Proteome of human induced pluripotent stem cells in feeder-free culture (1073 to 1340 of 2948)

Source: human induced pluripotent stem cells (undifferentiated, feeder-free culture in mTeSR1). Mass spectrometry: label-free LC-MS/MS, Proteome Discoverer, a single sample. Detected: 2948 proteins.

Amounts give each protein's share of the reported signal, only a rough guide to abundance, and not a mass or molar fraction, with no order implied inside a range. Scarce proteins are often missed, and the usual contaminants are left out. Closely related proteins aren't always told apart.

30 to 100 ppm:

| Gene | Description |
| --- | --- |
| AAAS | Aladin |
| ACOT13 | Acyl-coenzyme A thioesterase 13 |
| ADD2 | Beta-adducin |
| ADNP | Activity-dependent neuroprotector homeobox protein |
| ADSL | Adenylosuccinate lyase |
| AFDN | Afadin |
| AHCYL1 | S-adenosylhomocysteine hydrolase-like protein 1 |
| ALDH2 | Aldehyde dehydrogenase, mitochondrial |
| ALDH6A1 | Methylmalonate-semialdehyde/malonate-semialdehyde dehydrogenase [acylating], mitochondrial |
| ANP32E | Acidic leucine-rich nuclear phosphoprotein 32 family member E |
| AP2A1 | AP-2 complex subunit alpha-1 |
| AP2M1 | AP-2 complex subunit mu |
| ARL6IP1 | ADP-ribosylation factor-like protein 6-interacting protein 1 |
| ARPC3 | Actin-related protein 2/3 complex subunit 3 |
| ARPP19 | cAMP-regulated phosphoprotein 19 |
| ATAD3A | ATPase family AAA domain-containing protein 3A |
| ATP5F1D | ATP synthase F(1) complex subunit delta, mitochondrial |
| ATP5MF | ATP synthase F(0) complex subunit f, mitochondrial |
| AURKB | Aurora kinase B |
| BASP1 | Brain acid soluble protein 1 |
| BAX | Apoptosis regulator BAX |
| BAZ1B | Tyrosine-protein kinase BAZ1B |
| BDH2 | Dehydrogenase/reductase SDR family member 6 |
| BOLA2 | BolA-like protein 2 |
| BPTF | Nucleosome-remodeling factor subunit BPTF |
| BRD2 | Bromodomain-containing protein 2 |
| BRIX1 | Ribosome biogenesis protein BRX1 homolog |
| BZW2 | eIF5-mimic protein 1 |
| C11orf98 | Uncharacterized protein C11orf98 |
| CARS1 | Cysteine--tRNA ligase, cytoplasmic |
| CCDC86 | Coiled-coil domain-containing protein 86 |
| CCNB1 | G2/mitotic-specific cyclin-B1 |
| CD2AP | CD2-associated protein |
| CDC73 | Parafibromin |
| CEBPZ | CCAAT/enhancer-binding protein zeta |
| CENPV | Centromere protein V |
| CERS2 | Ceramide synthase 2 |
| CGN | Cingulin |
| CHCHD3 | MICOS complex subunit MIC19 |
| CIAPIN1 | Anamorsin |
| CIRBP | Cold-inducible RNA-binding protein |
| CKS1B | Cyclin-dependent kinases regulatory subunit 1 |
| CLTA | Clathrin light chain A |
| CLUH | Clustered mitochondria protein homolog |
| CNOT1 | CCR4-NOT transcription complex subunit 1 |
| COLGALT1 | Procollagen galactosyltransferase 1 |
| COPB1 | Coatomer subunit beta |
| COPG1 | Coatomer subunit gamma-1 |
| COPS2 | COP9 signalosome complex subunit 2 |
| COPS8 | COP9 signalosome complex subunit 8 |
| COPZ1 | Coatomer subunit zeta-1 |
| CPSF1 | Cleavage and polyadenylation specificity factor subunit 1 |
| CRKL | Crk-like protein |
| CSNK2B | Casein kinase II subunit beta |
| CSTF2 | Cleavage stimulation factor subunit 2 |
| CYB5R3 | NADH-cytochrome b5 reductase 3 |
| CYP51A1 | Lanosterol 14-alpha demethylase |
| DBNL | Drebrin-like protein |
| DDAH2 | Putative hydrolase DDAH2 |
| DDX47 | Probable ATP-dependent RNA helicase DDX47 |
| DDX56 | Probable ATP-dependent RNA helicase DDX56 |
| DNAJC7 | DnaJ homolog subfamily C member 7 |
| DPP3 | Dipeptidyl peptidase 3 |
| DPYSL4 | Dihydropyrimidinase-related protein 4 |
| DSP | Desmoplakin |
| DYNC1LI1 | Cytoplasmic dynein 1 light intermediate chain 1 |
| EDC4 | Enhancer of mRNA-decapping protein 4 |
| EEF1E1 | Eukaryotic translation elongation factor 1 epsilon-1 |
| EHD4 | EH domain-containing protein 4 |
| EIF1AX | Eukaryotic translation initiation factor 1A, X-chromosomal |
| ELAC2 | Zinc phosphodiesterase ELAC protein 2 |
| EMC1 | ER membrane protein complex subunit 1 |
| EML4 | Echinoderm microtubule-associated protein-like 4 |
| ENO2 | Gamma-enolase |
| ERP44 | Endoplasmic reticulum resident protein 44 |
| EXOSC4 | Exosome complex component RRP41 |
| FAM98B | Protein FAM98B |
| FKBP2 | Peptidyl-prolyl cis-trans isomerase FKBP2 |
| FLOT1 | Flotillin-1 |
| FTL | Ferritin light chain |
| GAA | Lysosomal alpha-glucosidase |
| GET3 | ATPase GET3 |
| GGCT | Gamma-glutamylcyclotransferase |
| GIGYF2 | GRB10-interacting GYF protein 2 |
| GLA | Alpha-galactosidase A |
| GLOD4 | Glyoxalase domain-containing protein 4 |
| GLRX3 | Glutaredoxin-3 |
| GLYR1 | Cytokine-like nuclear factor N-PAC |
| GOLM1 | Golgi membrane protein 1 |
| GPX1 | Glutathione peroxidase 1 |
| GRHPR | Glyoxylate reductase/hydroxypyruvate reductase |
| GSTO1 | Glutathione S-transferase omega-1 |
| H2BC14 | Histone H2B type 1-M |
| HARS1 | Histidine--tRNA ligase, cytoplasmic |
| HAT1 | Histone acetyltransferase type B catalytic subunit |
| HK2 | Hexokinase-2 |
| HMOX2 | Heme oxygenase 2 |
| IDH2 | Isocitrate dehydrogenase [NADP], mitochondrial |
| IGF2R | Cation-independent mannose-6-phosphate receptor |
| IRF2BPL | Probable E3 ubiquitin-protein ligase IRF2BPL |
| ITGA6 | Integrin alpha-6 |
| KGD4 | Alpha-ketoglutarate dehydrogenase component 4 |
| KIF22 | Kinesin-like protein KIF22 |
| KIF2C | Kinesin-like protein KIF2C |
| KYAT3 | Kynurenine--oxoglutarate transaminase 3 |
| LAMA1 | Laminin subunit alpha-1 |
| LARP1 | La-related protein 1 |
| LBR | Delta(14)-sterol reductase LBR |
| LETM1 | Mitochondrial proton/calcium exchanger protein |
| LIG1 | DNA ligase 1 |
| LIN7C | Protein lin-7 homolog C |
| LRRC40 | Leucine-rich repeat-containing protein 40 |
| LUC7L2 | Putative RNA-binding protein Luc7-like 2 |
| LYPLA1 | Acyl-protein thioesterase 1 |
| LYPLA2 | Acyl-protein thioesterase 2 |
| MACROH2A2 | Core histone macro-H2A.2 |
| MANF | Mesencephalic astrocyte-derived neurotrophic factor |
| MAP2K2 | Dual specificity mitogen-activated protein kinase kinase 2 |
| MAPK1 | Mitogen-activated protein kinase 1 |
| MARCKS | Myristoylated alanine-rich C-kinase substrate |
| MCCC2 | Methylcrotonoyl-CoA carboxylase beta chain, mitochondrial |
| MDC1 | Mediator of DNA damage checkpoint protein 1 |
| MGST1 | Microsomal glutathione S-transferase 1 |
| MRPL17 | Large ribosomal subunit protein bL17m |
| MRPL19 | Large ribosomal subunit protein bL19m |
| MRPL23 | Large ribosomal subunit protein uL23m |
| MRPL27 | Large ribosomal subunit protein bL27m |
| MRPL39 | Large ribosomal subunit protein mL39 |
| MRPL45 | Large ribosomal subunit protein mL45 |
| MRPS23 | Small ribosomal subunit protein mS23 |
| MRPS28 | Small ribosomal subunit protein bS1m |
| MRTO4 | mRNA turnover protein 4 homolog |
| MSI1 | RNA-binding protein Musashi homolog 1 |
| MTDH | Protein LYRIC |
| MTPN | Myotrophin |
| MYDGF | Myeloid-derived growth factor |
| NAP1L4 | Nucleosome assembly protein 1-like 4 |
| NCOA5 | Nuclear receptor coactivator 5 |
| NCSTN | Nicastrin |
| NDUFA13 | NADH dehydrogenase [ubiquinone] 1 alpha subcomplex subunit 13 |
| NDUFA2 | NADH dehydrogenase [ubiquinone] 1 alpha subcomplex subunit 2 |
| NDUFA5 | NADH dehydrogenase [ubiquinone] 1 alpha subcomplex subunit 5 |
| NDUFA6 | NADH dehydrogenase [ubiquinone] 1 alpha subcomplex subunit 6 |
| NDUFAF2 | NADH dehydrogenase [ubiquinone] 1 alpha subcomplex assembly factor 2 |
| NDUFS3 | NADH dehydrogenase [ubiquinone] iron-sulfur protein 3, mitochondrial |
| NDUFS7 | NADH dehydrogenase [ubiquinone] iron-sulfur protein 7, mitochondrial |
| NDUFV1 | NADH dehydrogenase [ubiquinone] flavoprotein 1, mitochondrial |
| NDUFV2 | NADH dehydrogenase [ubiquinone] flavoprotein 2, mitochondrial |
| NIFK | MKI67 FHA domain-interacting nucleolar phosphoprotein |
| NME1 | Nucleoside diphosphate kinase A |
| NNT | NAD(P) transhydrogenase, mitochondrial |
| NOB1 | RNA-binding protein NOB1 |
| NOP16 | Nucleolar protein 16 |
| NSDHL | Sterol-4-alpha-carboxylate 3-dehydrogenase, decarboxylating |
| NSF | Vesicle-fusing ATPase |
| NSUN2 | RNA cytosine C(5)-methyltransferase NSUN2 |
| NT5DC2 | 5'-nucleotidase domain-containing protein 2 |
| NTPCR | Cancer-related nucleoside-triphosphatase |
| NUFIP2 | FMR1-interacting protein NUFIP2 |
| NUP153 | Nuclear pore complex protein Nup153 |
| NUP210 | Nuclear pore membrane glycoprotein 210 |
| NUP98 | Nuclear pore complex protein Nup98-Nup96 |
| OGA | Protein O-GlcNAcase |
| OGT | UDP-N-acetylglucosamine--peptide N-acetylglucosaminyltransferase 110 kDa subunit |
| OLA1 | Obg-like ATPase 1 |
| PABPN1 | Polyadenylate-binding protein 2 |
| PACSIN2 | Protein kinase C and casein kinase substrate in neurons protein 2 |
| PALS2 | Protein PALS2 |
| PAWR | PRKC apoptosis WT1 regulator protein |
| PBDC1 | Protein PBDC1 |
| PCCA | Propionyl-CoA carboxylase alpha chain, mitochondrial |
| PDS5A | Sister chromatid cohesion protein PDS5 homolog A |
| PDS5B | Sister chromatid cohesion protein PDS5 homolog B |
| PDXDC1 | Pyridoxal-dependent decarboxylase domain-containing protein 1 |
| PELP1 | Proline-, glutamic acid- and leucine-rich protein 1 |
| PFDN1 | Prefoldin subunit 1 |
| PFDN5 | Prefoldin subunit 5 |
| PFKL | ATP-dependent 6-phosphofructokinase, liver type |
| PHF5A | PHD finger-like domain-containing protein 5A |
| PIN1 | Peptidyl-prolyl cis-trans isomerase NIMA-interacting 1 |
| PLCB3 | 1-phosphatidylinositol 4,5-bisphosphate phosphodiesterase beta-3 |
| PMPCA | Mitochondrial-processing peptidase subunit alpha |
| POLD2 | DNA polymerase delta subunit 2 |
| POLDIP2 | Polymerase delta-interacting protein 2 |
| POLR1C | DNA-directed RNA polymerases I and III subunit RPAC1 |
| PPAN | Suppressor of SWI4 1 homolog |
| PQBP1 | Polyglutamine-binding protein 1 |
| PRKRA | Interferon-inducible double-stranded RNA-dependent protein kinase activator A |
| PRPF3 | U4/U6 small nuclear ribonucleoprotein Prp3 |
| PRPF31 | U4/U6 small nuclear ribonucleoprotein Prp31 |
| PRPSAP2 | Phosphoribosyl pyrophosphate synthase-associated protein 2 |
| PSMB3 | Proteasome subunit beta type-3 |
| PSME2 | Proteasome activator complex subunit 2 |
| PSPH | Phosphoserine phosphatase |
| PYCR2 | Pyrroline-5-carboxylate reductase 2 |
| PYGB | Glycogen phosphorylase, brain form |
| RAB13 | Ras-related protein Rab-13 |
| RAB6B | Ras-related protein Rab-6B |
| RANBP3 | Ran-binding protein 3 |
| RBM10 | RNA-binding protein 10 |
| RBM17 | Splicing factor 45 |
| RCOR2 | REST corepressor 2 |
| RFC4 | Replication factor C subunit 4 |
| RIDA | 2-iminobutanoate/2-iminopropanoate deaminase |
| RIF1 | Telomere-associated protein RIF1 |
| RPF2 | Ribosome production factor 2 homolog |
| RPL7L1 | Ribosomal protein uL30-like |
| RRM2 | Ribonucleoside-diphosphate reductase subunit M2 |
| RRP12 | RRP12-like protein |
| RTRAF | RNA transcription, translation and transport factor protein |
| SACM1L | Phosphatidylinositol-3-phosphatase SAC1 |
| SARS2 | Serine--tRNA ligase, mitochondrial |
| SDHA | Succinate dehydrogenase [ubiquinone] flavoprotein subunit, mitochondrial |
| SDHB | Succinate dehydrogenase [ubiquinone] iron-sulfur subunit, mitochondrial |
| SEC63 | Translocation protein SEC63 homolog |
| SF3B6 | Splicing factor 3B subunit 6 |
| SH3GL1 | Endophilin-A2 |
| SIN3A | Paired amphipathic helix protein Sin3a |
| SLC7A3 | Cationic amino acid transporter 3 |
| SMARCB1 | SWI/SNF-related matrix-associated actin-dependent regulator of chromatin subfamily B member 1 |
| SMARCD1 | SWI/SNF-related matrix-associated actin-dependent regulator of chromatin subfamily D member 1 |
| SMC2 | Structural maintenance of chromosomes protein 2 |
| SMC4 | Structural maintenance of chromosomes protein 4 |
| SMCHD1 | Structural maintenance of chromosomes flexible hinge domain-containing protein 1 |
| SNAPIN | SNARE-associated protein Snapin |
| SNX3 | Sorting nexin-3 |
| SOD2 | Superoxide dismutase [Mn], mitochondrial |
| SQSTM1 | Sequestosome-1 |
| SRP72 | Signal recognition particle subunit SRP72 |
| STRBP | Spermatid perinuclear RNA-binding protein |
| SUCLG1 | Succinate--CoA ligase [ADP/GDP-forming] subunit alpha, mitochondrial |
| SUPT5H | Transcription elongation factor SPT5 |
| TBCB | Tubulin-folding cofactor B |
| TBL3 | Transducin beta-like protein 3 |
| TECR | Very-long-chain enoyl-CoA reductase |
| THYN1 | Thymocyte nuclear protein 1 |
| TIMM8A | Mitochondrial import inner membrane translocase subunit Tim8 A |
| TMEM109 | Voltage-gated monoatomic cation channel TMEM109 |
| TMEM205 | Transmembrane protein 205 |
| TOR1AIP1 | Torsin-1A-interacting protein 1 |
| TP53BP1 | TP53-binding protein 1 |
| TPP1 | Tripeptidyl-peptidase 1 |
| TRMT112 | Multifunctional methyltransferase subunit TRM112-like protein |
| TSN | Translin |
| TUBB6 | Tubulin beta-6 chain |
| UBAP2 | Ubiquitin-associated protein 2 |
| UBE2M | NEDD8-conjugating enzyme Ubc12 |
| UBQLN1 | Ubiquilin-1 |
| UBR4 | E3 ubiquitin-protein ligase UBR4 |
| UBXN1 | UBX domain-containing protein 1 |
| UCHL3 | Ubiquitin carboxyl-terminal hydrolase isozyme L3 |
| UFD1 | Ubiquitin recognition factor in ER-associated degradation protein 1 |
| USP39 | Ubiquitin carboxyl-terminal hydrolase 39 |
| USP7 | Ubiquitin carboxyl-terminal hydrolase 7 |
| UTF1 | Undifferentiated embryonic cell transcription factor 1 |
| UTP14A | U3 small nucleolar RNA-associated protein 14 homolog A |
| UTP18 | U3 small nucleolar RNA-associated protein 18 homolog |
| UTP4 | U3 small nucleolar RNA-associated protein 4 homolog |
| VDAC3 | Non-selective voltage-gated ion channel VDAC3 |
| VPS35 | Vacuolar protein sorting-associated protein 35 |
| VPS4B | Vacuolar protein sorting-associated protein 4B |
| VTA1 | Vacuolar protein sorting-associated protein VTA1 homolog |
| WDR5 | WD repeat-containing protein 5 |
| WTAP | Pre-mRNA-splicing regulator WTAP |
| YLPM1 | YLP motif-containing protein 1 |
| ZC3H14 | Zinc finger CCCH domain-containing protein 14 |
| ZNF532 | Zinc finger protein 532 |
| ZNF638 | Zinc finger protein 638 |